## Mphosph8 – M-phase phosphoprotein 8 in Rattus norvegicus

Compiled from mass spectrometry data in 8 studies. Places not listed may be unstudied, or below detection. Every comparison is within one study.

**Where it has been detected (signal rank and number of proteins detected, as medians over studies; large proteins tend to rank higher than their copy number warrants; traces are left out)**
- INS-1 832/13 cells | no. 1900 of 3200 (1 study)
- oligodendrocyte precursor cells | no. 2400 of 3400 (1 study)
- heart primordium | no. 3800 of 7200 (1 study)
- INS-1E cells | no. 4600 of 10000 (1 study)
- cardiomyocytes | no. 3500 of 5500 (1 study)
- right atrium | no. 3900 of 5700 (1 study)
- left atrium | no. 3900 of 5600 (1 study)
- primitive heart tube | no. 4400 of 7100 (1 study)
- cultured neuronal cells | no. 4300 of 6300 (1 study)
- neurointermediate lobe of pituitary | no. 5100 of 7800 (1 study)

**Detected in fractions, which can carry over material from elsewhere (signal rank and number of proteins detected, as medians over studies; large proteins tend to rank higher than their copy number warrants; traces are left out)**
- INS-1E cells, nucleus | no. 790 of 9300 (1 study)

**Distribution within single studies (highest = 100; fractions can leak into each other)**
- fractions of INS-1E cells: nucleus 100, whole 5, membranes 5

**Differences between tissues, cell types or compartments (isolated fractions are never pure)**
- nucleus vs total lysate [Rattus norvegicus INS-1E cells]: 18x higher (n=3)